Mouse brain synaptosomes lacking VAMP4 compared with wild-type littermates

VAMP4 is a non-canonical R-SNARE found on a subset of synaptic vesicles. It is retrieved during intense activity by bulk endocytosis and cleared from axons through the endolysosomal system. Its copy number on vesicles helps set how likely a vesicle is to fuse when an action potential arrives. Synaptosomes, which are isolated nerve terminals, were prepared from the brains of Vamp4 knockout mice and wild-type littermates. The knockout carries a CRISPR-introduced frameshift in exon 5 of Vamp4.

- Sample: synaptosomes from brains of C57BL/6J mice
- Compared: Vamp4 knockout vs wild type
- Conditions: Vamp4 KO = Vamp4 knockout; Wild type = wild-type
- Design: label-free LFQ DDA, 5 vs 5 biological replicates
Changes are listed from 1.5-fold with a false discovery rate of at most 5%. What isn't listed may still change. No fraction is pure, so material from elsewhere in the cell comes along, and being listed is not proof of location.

Of 3043 proteins compared, none was higher and 1 lower in “Vamp4 KO” than in “Wild type”.

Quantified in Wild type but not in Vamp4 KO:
gene,accession,description,replicates_detected
Vamp4,O70480,Vesicle-associated membrane protein 4,4/5

VAMP4 itself was measured in wild-type terminals but not detected in the knockout, confirming loss of the protein.